Title: Cecal short-chain fatty acids in antibiotic-treated mice infected with C. difficile 630

Mice pretreated with cefoperazone, an antibiotic that depletes the gut microbiota and opens a niche for Clostridioides difficile, were infected with the widely used laboratory strain 630 or mock-infected, and cecal contents were collected 24 hours later. Short-chain fatty acids, the main products of bacterial fermentation in the gut, were measured by gas chromatography-mass spectrometry.

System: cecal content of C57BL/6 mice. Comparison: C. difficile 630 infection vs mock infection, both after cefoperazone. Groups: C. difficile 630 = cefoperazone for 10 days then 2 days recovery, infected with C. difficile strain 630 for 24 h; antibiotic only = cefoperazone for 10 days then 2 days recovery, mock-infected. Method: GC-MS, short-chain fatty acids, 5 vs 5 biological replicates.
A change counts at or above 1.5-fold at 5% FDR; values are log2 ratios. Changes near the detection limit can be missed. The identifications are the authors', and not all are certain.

Of 8 compounds compared, none was higher and 5 lower in “C. difficile 630” than in “antibiotic only”.

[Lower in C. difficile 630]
Propionic acid | -6.7, q=2e-07
Butyric acid | -4.3, q=0.0003
Isovaleric acid | -3.4, q=0.0004
Valeric acid | -2.3, q=0.05
Acetic acid | -2.0, q=0.0004

Propionate shows the largest drop, followed by butyrate and the branched isovalerate, so the residual fermentation left after the antibiotic is largely lost within a day of infection. Mice infected with strain VPI 10463 show a very similar pattern. Each group came from one cage, so some contribution from cage-specific microbiota cannot be excluded.